Title: TG 16:0_12:0_16:0

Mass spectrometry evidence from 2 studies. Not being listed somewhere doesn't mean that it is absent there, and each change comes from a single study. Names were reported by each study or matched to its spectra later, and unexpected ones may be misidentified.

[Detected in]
- blood plasma (Homo sapiens) [1 study]
- lung (Mus musculus) [1 study]
- lung (Mus musculus with Mycobacterium tuberculosis) [1 study]